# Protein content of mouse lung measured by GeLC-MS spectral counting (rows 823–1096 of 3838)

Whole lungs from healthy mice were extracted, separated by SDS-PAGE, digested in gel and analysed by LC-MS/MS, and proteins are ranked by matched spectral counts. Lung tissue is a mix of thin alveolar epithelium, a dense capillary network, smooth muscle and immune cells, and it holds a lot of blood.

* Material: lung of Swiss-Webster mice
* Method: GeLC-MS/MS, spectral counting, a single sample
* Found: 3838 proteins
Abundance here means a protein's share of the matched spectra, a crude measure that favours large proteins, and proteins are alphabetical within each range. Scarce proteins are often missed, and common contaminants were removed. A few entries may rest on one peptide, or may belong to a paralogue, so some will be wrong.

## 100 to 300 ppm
hypothetical protein LOC74148 (1300001I01Rik) [IPI00347394]; Putative uncharacterized protein (1300017J02Rik) [IPI00471080]; Specifically androgen-regulated gene protein (AA986860) [IPI00308334]; ATP-binding cassette sub-family E member 1 (Abce1) [P61222]; Acetyl-CoA carboxylase 2 (Acacb) [E9Q4Z2]; Arf-GAP with coiled-coil, ANK repeat and PH domain-containing protein 2 (Acap2) [Q6ZQK5]; Acetyl-CoA acetyltransferase, cytosolic (Acat2) [Q8CAY6]; Golgi resident protein GCP60 (Acbd3) [Q8BMP6]; Peroxisomal acyl-coenzyme A oxidase 1 (Acox1) [Q9R0H0]; Low molecular weight phosphotyrosine protein phosphatase (Acp1) [Q9D358]; Medium-chain acyl-CoA ligase ACSF2, mitochondrial (Acsf2) [Q8VCW8]; Acetyl-coenzyme A synthetase 2-like, mitochondrial (Acss1) [Q99NB1]; Alpha-centractin (Actr1a) [P61164]; Adenylosuccinate lyase (Adsl) [P54822]; Agrin (Agrn) [A2ASQ1]; Adenosylhomocysteinase (Ahcy) [P50247]; Apoptosis-inducing factor 1, mitochondrial (Aifm1) [Q9Z0X1]; GTP:AMP phosphotransferase AK3, mitochondrial (Ak3) [Q9WTP7]; Delta-1-pyrroline-5-carboxylate dehydrogenase, mitochondrial (Aldh4a1) [Q8CHT0]; Anaphase-promoting complex subunit 1 (Anapc1) [P53995].
Arf-GAP with Rho-GAP domain, ANK repeat and PH domain-containing protein 3 (Arap3) [Q8R5G7]; PRA1 family protein 3 (Arl6ip5) [Q8R5J9]; ADP-ribosylation factor-like protein 8A (Arl8a) [Q8VEH3]; Actin-related protein 2/3 complex subunit 4 (Arpc4) [P59999]; Plasma membrane calcium-transporting ATPase 4 (Atp2b4) [Q6Q477]; ATP synthase subunit gamma, mitochondrial (Atp5c1) [IPI00313475]; Phospholipid-transporting ATPase IA (Atp8a1) [P70704]; Ataxin-2-like protein (Atxn2l) [Q7TQH0]; Spliceosome RNA helicase Bat1 (Bat1a) [IPI00409462]; Biglycan (Bgn) [P28653]; Bleomycin hydrolase (Blmh) [Q8R016]; Bromodomain and WD repeat-containing protein 2 (Brwd2) [IPI00621735]; Uncharacterized protein KIAA0090 (C230096C10Rik) [IPI00226932]; Calcium-binding protein 39 (Cab39) [Q06138]; Carbohydrate kinase domain-containing protein (Carkd) [IPI00112032]; Caveolin-2 (Cav2) [Q9WVC3]; Hematopoietic progenitor cell antigen CD34 (Cd34) [Q64314]; CLIP-associating protein 1 (Clasp1) [Q80TV8]; CLIP-associating protein 2 (Clasp2) [Q8BRT1]; CAP-Gly domain-containing linker protein 2 (Clip2) [Q9Z0H8].
Coatomer subunit epsilon (Cope) [O89079]; Coronin-1B (Coro1b) [Q9WUM3]; Carnitine O-palmitoyltransferase 1, liver isoform (Cpt1a) [P97742]; Carnitine O-palmitoyltransferase 2, mitochondrial (Cpt2) [P52825]; Cathepsin B (Ctsb) [P10605]; Dipeptidyl peptidase 1 (Ctsc) [P97821]; Cullin-3 (Cul3) [Q9JLV5]; Cullin-5 (Cul5) [Q9D5V5]; Cytochrome b5 type B (Cyb5b) [Q9CQX2]; UPF0636 protein C4orf41 homolog (D030016E14Rik) [IPI00409255]; UPF0027 protein C22orf28 homolog (D10Wsu52e) [IPI00116850]; Drebrin-like protein (Dbnl) [Q62418]; m7GpppX diphosphatase (Dcps) [Q9DAR7]; L-xylulose reductase (Dcxr) [Q91X52]; Dolichyl-diphosphooligosaccharide--protein glycosyltransferase 48 kDa subunit (Ddost) [O54734]; ATP-dependent RNA helicase DDX3Y (Ddx3y) [Q62095]; Probable ATP-dependent RNA helicase DDX5 (Ddx5) [Q61656]; Probable ATP-dependent RNA helicase DDX6 (Ddx6) [P54823]; 2,4-dienoyl-CoA reductase [(3E)-enoyl-CoA-producing], mitochondrial (Decr1) [Q9CQ62]; DENN domain-containing protein 3 (Dennd3) [A2RT67].
Diacylglycerol kinase eta (Dgkh) [D3YXJ0]; ATP-dependent RNA helicase DHX29 (Dhx29) [Q6PGC1]; DnaJ homolog subfamily A member 2 (Dnaja2) [Q9QYJ0]; DnaJ homolog subfamily C member 3 (Dnajc3) [Q91YW3]; Aspartyl aminopeptidase (Dnpep) [Q9Z2W0]; Dedicator of cytokinesis protein 6 (Dock6) [Q8VDR9]; Strumpellin (E430025E21Rik) [IPI00262980]; Enoyl-CoA hydratase, mitochondrial (Echs1) [Q8BH95]; Elongation factor 1-beta (Eef1b2) [IPI00320208]; Elongation factor 1-delta (Eef1d) [P57776]; Elongation factor Tu GTP-binding domain-containing protein 1 (Eftud1) [IPI00453532]; Epidermal growth factor receptor (Egfr) [Q01279]; Protein argonaute-2 (Eif2c2) [IPI00229988]; Eukaryotic translation initiation factor 2 subunit 1 (Eif2s1) [Q6ZWX6]; Eukaryotic translation initiation factor 3 subunit D (Eif3d) [O70194]; Eukaryotic translation initiation factor 3 subunit E (Eif3e) [P60229]; Eukaryotic translation initiation factor 3 subunit I (Eif3i) [Q9QZD9]; Eukaryotic translation initiation factor 3 subunit M (Eif3m) [Q99JX4]; Echinoderm microtubule-associated protein-like 4 (Eml4) [Q3UMY5]; Endoglin (Eng) [Q63961].
Gamma-enolase (Eno2) [P17183]; Endoplasmic reticulum resident protein 29 (Erp29) [P57759]; Exocyst complex component 4 (Exoc4) [O35382]; Junctional adhesion molecule A (F11r) [O88792]; Fumarylacetoacetase (Fah) [P35505]; Protein FAM65A (Fam65a) [IPI00808485]; Phenylalanine--tRNA ligase alpha subunit (Farsa) [Q8C0C7]; Phenylalanine--tRNA ligase beta subunit (Farsb) [Q9WUA2]; Fermitin family homolog 3 (Fermt3) [Q8K1B8]; Ferritin light chain 2 (Ftl2) [IPI00228379]; Far upstream element-binding protein 1 (Fubp1) [Q91WJ8]; Glucose-6-phosphate 1-dehydrogenase X (G6pdx) [Q00612]; 1,4-alpha-glucan-branching enzyme (Gbe1) [Q9D6Y9]; 60S ribosomal protein L23a (Gm10132) [IPI00461456]; Transmembrane emp24 domain-containing protein 2 (Gm10698) [IPI00127983]; similar to 60S ribosomal protein L9 (Gm14231) [IPI00117610]; 60S ribosomal protein L5 (Gm15500) [IPI00308706]; Transcription factor BTF3 (Gm3531) [IPI00131186]; hypothetical protein isoform 2 (Gm5044) [IPI00265107]; similar to zeta proteasome chain (Gm8394) [IPI00122562].
GMP synthase [glutamine-hydrolyzing] (Gmps) [Q3THK7]; Guanine nucleotide-binding protein G(s) subunit alpha isoforms short (Gnas) [IPI00119853]; Guanine nucleotide-binding protein G(I)/G(S)/G(T) subunit beta-2 (Gnb2) [P62880]; Glycerol-3-phosphate dehydrogenase [NAD(+)], cytoplasmic (Gpd1) [P13707]; Retinoic acid-induced protein 3 (Gprc5a) [Q8BHL4]; Synaptic glycoprotein SC2 (Gpsn2) [IPI00262743]; Glutathione S-transferase A3 (Gsta3) [P30115]; Glutathione S-transferase A4 (Gsta4) [P24472]; Maleylacetoacetate isomerase (Gstz1) [Q9WVL0]; Trifunctional enzyme subunit beta, mitochondrial (Hadhb) [Q99JY0]; Host cell factor 1 (Hcfc1) [Q61191]; Hepatoma-derived growth factor (Hdgf) [P51859]; E3 ubiquitin-protein ligase HECTD1 (Hectd1) [Q69ZR2]; 3-hydroxyisobutyrate dehydrogenase, mitochondrial (Hibadh) [Q99L13]; Adenosine 5'-monophosphoramidase HINT1 (Hint1) [P70349]; High mobility group protein B2 (Hmgb2) [P30681]; Heterogeneous nuclear ribonucleoprotein A0 (Hnrnpa0) [Q9CX86]; Heterogeneous nuclear ribonucleoprotein A1 (Hnrnpa1) [P49312]; Heterogeneous nuclear ribonucleoprotein D0 (Hnrnpd) [Q60668]; Heterogeneous nuclear ribonucleoprotein H2 (Hnrnph2) [P70333].
Putative uncharacterized protein (Hnrnpr) [IPI00128441]; Protein Hook homolog 3 (Hook3) [Q8BUK6]; 15-hydroxyprostaglandin dehydrogenase [NAD(+)] (Hpgd) [Q8VCC1]; Hypoxanthine-guanine phosphoribosyltransferase (Hprt1) [P00493]; Very-long-chain 3-oxoacyl-CoA reductase (Hsd17b12) [O70503]; Insulin-degrading enzyme (Ide) [Q9JHR7]; Isocitrate dehydrogenase [NAD] subunit alpha, mitochondrial (Idh3a) [Q9D6R2]; Tumor-related protein (Idh3b) [IPI00126635]; Inositol monophosphatase 1 (Impa1) [O55023]; Ras GTPase-activating-like protein IQGAP2 (Iqgap2) [Q3UQ44]; Isochorismatase domain-containing protein 1 (Isoc1) [Q91V64]; Integrin alpha-5 (Itga5) [P11688]; Inosine triphosphate pyrophosphatase (Itpa) [Q9D892]; Inositol 1,4,5-trisphosphate-gated calcium channel ITPR1 (Itpr1) [P11881]; Mast/stem cell growth factor receptor Kit (Kit) [P05532]; Kinesin light chain 1 (Klc1) [O88447]; Kininogen-1 (Kng1) [O08677]; Lysosome-associated membrane glycoprotein 1 (Lamp1) [P11438]; Delta(14)-sterol reductase LBR (Lbr) [Q3U9G9]; Transcriptional activator protein Pur-alpha (LOC100045958) [IPI00118447].
Ubiquitin thioesterase OTUB1 (LOC100046081) [IPI00154004]; ES1 protein homolog, mitochondrial (LOC100046684) [IPI00133284]; ELKS/RAB6-interacting/CAST family member 1 (LOC100048600) [IPI00117731]; Leucine-rich repeat serine/threonine-protein kinase 2 (Lrrk2) [Q5S006]; Lactotransferrin (Ltf) [P08071]; Acyl-protein thioesterase 1 (Lypla1) [P97823]; Alpha-mannosidase 2C1 (Man2c1) [Q91W89]; Amine oxidase [flavin-containing] A (Maoa) [Q64133]; Amine oxidase [flavin-containing] B (Maob) [Q8BW75]; Mitogen-activated protein kinase 14 (Mapk14) [P47811]; Mitogen-activated protein kinase 3 (Mapk3) [Q63844]; Methylcrotonoyl-CoA carboxylase subunit alpha, mitochondrial (Mccc1) [Q99MR8]; Afadin (Mllt4) [IPI00845596]; MOSC domain-containing protein 2, mitochondrial (Mosc2) [IPI00123276]; 3-mercaptopyruvate sulfurtransferase (Mpst) [Q99J99]; N-acetylneuraminate-9-phosphate synthase (Nans) [Q99J77]; Nbas protein (Nbas) [IPI00625346]; NADH dehydrogenase [ubiquinone] 1 alpha subcomplex subunit 9, mitochondrial (Ndufa9) [Q9DC69]; E3 ubiquitin-protein ligase NEDD4-like (Nedd4l) [Q8CFI0]; Nischarin (Nisch) [Q80TM9].
Omega-amidase NIT2 (Nit2) [Q9JHW2]; NPC intracellular cholesterol transporter 2 (Npc2) [Q9Z0J0]; Nucleobindin-1 (Nucb1) [Q02819]; Nuclear mitotic apparatus protein 1 (Numa1) [E9Q7G0]; Nuclear pore complex protein Nup155 (Nup155) [Q99P88]; Dynamin-like GTPase OPA1, mitochondrial (Opa1) [P58281]; Succinyl-CoA:3-ketoacid coenzyme A transferase 1, mitochondrial (Oxct1) [Q9D0K2]; Protein kinase C and casein kinase substrate in neurons protein 2 (Pacsin2) [Q9WVE8]; Platelet-activating factor acetylhydrolase IB subunit alpha2 (Pafah1b2) [Q61206]; Bifunctional phosphoribosylaminoimidazole carboxylase/phosphoribosylaminoimidazole succinocarboxamide synthetase (Paics) [Q9DCL9]; Palladin (Palld) [Q9ET54]; Protein-L-isoaspartate(D-aspartate) O-methyltransferase (Pcmt1) [P23506]; Prenylcysteine oxidase 1 (Pcyox1) [Q9CQF9]; Pyridoxal-dependent decarboxylase domain-containing protein 1 (Pdxdc1) [Q99K01]; Astrocytic phosphoprotein PEA-15 (Pea15a) [IPI00121013]; 6-phosphogluconolactonase (Pgls) [Q9CQ60]; Phosphoglucomutase-1 (Pgm1) [Q9D0F9]; Membrane-associated progesterone receptor component 1 (Pgrmc1) [O55022]; 1-phosphatidylinositol 4,5-bisphosphate phosphodiesterase beta-1 (Plcb1) [Q9Z1B3]; Multifunctional procollagen lysine hydroxylase and glycosyltransferase LH3 (Plod3) [Q9R0E1].
Serum paraoxonase/arylesterase 1 (Pon1) [P52430]; Thioredoxin-dependent peroxide reductase, mitochondrial (Prdx3) [P20108]; cAMP-dependent protein kinase type II-alpha regulatory subunit (Prkar2a) [P12367]; cGMP-dependent protein kinase 1 (Prkg1) [P0C605]; Pre-mRNA-processing-splicing factor 8 (Prpf8) [Q99PV0]; Proteasome subunit beta type-5 (Psmb5) [O55234]; Proteasome subunit beta type-8 (Psmb8) [P28063]; 26S proteasome regulatory subunit 4 (Psmc1) [P62192]; 26S proteasome regulatory subunit 6A (Psmc3) [O88685]; 26S proteasome regulatory subunit 6B (Psmc4) [P54775]; 26S proteasome non-ATPase regulatory subunit 12 (Psmd12) [Q9D8W5]; 26S proteasome non-ATPase regulatory subunit 3 (Psmd3) [P14685]; 26S proteasome non-ATPase regulatory subunit 6 (Psmd6) [Q99JI4]; 26S proteasome non-ATPase regulatory subunit 7 (Psmd7) [P26516]; Prostaglandin G/H synthase 1 (Ptgs1) [P22437]; Protein tyrosine phosphatase-like protein PTPLAD1 (Ptplad1) [IPI00322145]; Tyrosine-protein phosphatase non-receptor type 23 (Ptpn23) [Q6PB44]; Receptor-type tyrosine-protein phosphatase C (Ptprc) [P06800]; Receptor-type tyrosine-protein phosphatase F (Ptprf) [A2A8L5]; Transcriptional regulator protein Pur-beta (Purb) [O35295].
Paxillin (Pxn) [Q8VI36]; Dihydropteridine reductase (Qdpr) [Q8BVI4]; E3 ubiquitin-protein ligase BRE1A (Rnf20) [Q5DTM8]; Large ribosomal subunit protein eL20 (Rpl18a) [P62717]; Large ribosomal subunit protein uL14 (Rpl23) [P62830]; Large ribosomal subunit protein eL6 (Rpl6) [P47911]; Large ribosomal subunit protein uL30 (Rpl7) [P14148]; Large ribosomal subunit protein P2 (Rplp2) [P99027]; Small ribosomal subunit protein eS10 (Rps10) [P63325]; Small ribosomal subunit protein eS1 (Rps3a) [P97351]; Ribosomal protein S6 kinase alpha-1 (Rps6ka1) [P18653]; SUMO-activating enzyme subunit 1 (Sae1) [Q9R1T2]; Spliceosome associated factor 3, U4/U6 recycling protein (Sart3) [Q9JLI8]; Succinate dehydrogenase [ubiquinone] iron-sulfur subunit, mitochondrial (Sdhb) [Q9CQA3]; Protein transport protein Sec16A (Sec16a) [E9QAT4]; Protein sel-1 homolog 1 (Sel1l) [Q9Z2G6]; Septin-8 (Sept8) [IPI00331497]; Alpha-1-antitrypsin 1-2 (Serpina1b) [P22599]; Serine protease inhibitor A3C (Serpina3c) [P29621]; Serine protease inhibitor A3G (Serpina3g) [Q5I2A0].
Alpha-2-antiplasmin (Serpinf2) [Q61247]; Surfactant protein C (Sftpc) [P21841]; Adapter Sh3bgrl (Sh3bgrl) [Q9JJU8]; superkiller viralicidic activity 2-like (Skiv2l) [IPI00454140]; Solute carrier family 12 member 4 (Slc12a4) [Q9JIS8]; Mitochondrial dicarboxylate carrier (Slc25a10) [Q9QZD8]; Amino acid transporter heavy chain SLC3A2 (Slc3a2) [P10852]; Serine/threonine-protein kinase SMG1 (Smg1) [Q8BKX6]; Superoxide dismutase [Cu-Zn] (Sod1) [P08228]; Superoxide dismutase [Mn], mitochondrial (Sod2) [P09671]; Sortilin-related receptor (Sorl1) [O88307]; Sortilin (Sort1) [Q6PHU5]; Signal peptidase complex subunit 2 (Spcs2) [Q9CYN2]; Spondin-1 (Spon1) [Q8VCC9]; Sulfide:quinone oxidoreductase, mitochondrial (Sqrdl) [IPI00313998]; Sorcin (Sri) [Q6P069]; Signal transducer and activator of transcription 5A (Stat5a) [P42230]; Stomatin (Stom) [P54116]; Serine-threonine kinase receptor-associated protein (Strap) [Q9Z1Z2]; Syntaxin-binding protein 1 (Stxbp1) [O08599].
Succinate--CoA ligase [ADP/GDP-forming] subunit alpha, mitochondrial (Suclg1) [Q9WUM5]; Symplekin (Sympk) [Q80X82]; Heterogeneous nuclear ribonucleoprotein Q (Syncrip) [Q7TMK9]; Nesprin-2 (Syne2) [Q6ZWQ0]; Synaptojanin-1 (Synj1) [Q8CHC4]; TAR DNA-binding protein 43 (Tardbp) [Q921F2]; Transferrin receptor protein 1 (Tfrc) [Q62351]; Transforming growth factor beta-1-induced transcript 1 protein (Tgfb1i1) [Q62219]; Tight junction protein 1 (Tjp1) [P39447]; Transmembrane emp24 domain-containing protein 9 (Tmed9) [Q99KF1]; Transportin-1 (Tnpo1) [Q8BFY9]; Tripartite motif-containing protein 16 (Trim16) [Q99PP9]; tetratricopeptide repeat domain 37 (Ttc37) [IPI00114254]; Tubulin--tyrosine ligase-like protein 12 (Ttll12) [Q3UDE2]; Elongation factor Tu, mitochondrial (Tufm) [Q8BFR5]; Ubiquitin-like modifier-activating enzyme 6 (Uba6) [Q8C7R4]; Ubiquitin-associated protein 2-like (Ubap2l) [Q80X50]; Ubiquitin-activating enzyme E1-like (Ube1l) [IPI00119817]; Ubiquitin-conjugating enzyme E2 variant 1 (Ube2v1) [Q9CZY3]; Ubiquitin conjugation factor E4 B (Ube4b) [Q9ES00].
E3 ubiquitin-protein ligase UBR1 (Ubr1) [O70481]; Protein unc-45 homolog A (Unc45a) [Q99KD5]; Ubiquitin carboxyl-terminal hydrolase 4 (Usp4) [P35123]; Vasodilator-stimulated phosphoprotein (Vasp) [P70460]; Vimentin (Vim) [P20152]; Intermembrane lipid transfer protein VPS13A (Vps13a) [Q5H8C4]; Vacuolar protein-sorting-associated protein 25 (Vps25) [Q9CQ80]; Vacuolar protein sorting-associated protein 26A (Vps26a) [P40336]; WD repeat and FYVE domain-containing protein 3 (Wdfy3) [Q6VNB8]; WD repeat-containing protein 44 (Wdr44) [Q6NVE8]; Xaa-Pro aminopeptidase 1 (Xpnpep1) [Q6P1B1]; Y-box-binding protein 1 (Ybx1) [P62960]; Tyrosine-protein kinase Yes (Yes1) [Q04736]; Zinc finger ZZ-type and EF-hand domain-containing protein 1 (Zzef1) [Q5SSH7].